== CELE_ZK856.7 (Secreted protein), Caenorhabditis elegans ==

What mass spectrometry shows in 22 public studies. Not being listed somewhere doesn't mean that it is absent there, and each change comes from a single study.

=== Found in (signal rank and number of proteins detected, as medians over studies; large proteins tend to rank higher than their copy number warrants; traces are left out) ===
  adult worm; #310 of 1900 (1 study)
  dauer larva; #630 of 3100 (1 study)
  whole body; #920 of 5100 (4 studies, 610 to 1500)
  whole worm; #660 of 1400 (1 study)
  whole organism; #1100 of 4100 (6 studies, 810 to 2500)
  whole animal; #1300 of 4700 (4 studies, 940 to 1700)
  larva; #1300 of 3300 (1 study)
  young adult; #2300 of 5200 (2 studies, 1700 to 3000)
  gonad; #1700 of 2500 (1 study)

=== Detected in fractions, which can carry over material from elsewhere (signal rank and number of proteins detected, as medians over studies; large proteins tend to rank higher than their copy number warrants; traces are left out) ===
  whole-animal lysate, soluble fraction; #520 of 4000 (1 study)

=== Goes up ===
  adult day 10 vs adult day 1, in single whole adult Caenorhabditis elegans worms: 5.3× (n=10)
  adult day 5 vs adult day 1, in single whole adult Caenorhabditis elegans worms: 5.2× (n=11)
  day 6 vs day 0, wild type, in insoluble protein aggregates from Caenorhabditis elegans: 2.5× (n=3)
  day 5 vs day 1 of adulthood, wild type, in whole adult C. elegans worms: 2.7× (n=4)
  day 15 vs day 1 of adulthood, wild type, in whole adult C. elegans worms: 2.4× (n=4)
  adult day 12 vs adult day 2, both control RNAi, in whole adult Caenorhabditis elegans worms fed E. coli HT115: 2.5× (n=5)

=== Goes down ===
  mobility class C vs mobility class A, in single whole aged Caenorhabditis elegans worms: 4.3× (n=10)
  mobility class C vs mobility class B, in single whole aged Caenorhabditis elegans worms: 4.3× (n=10)
  L3 larvae (exiting dauer) vs dauer larvae, in whole daf-2(e1370) mutant Caenorhabditis elegans larvae: 5.1× (n=3)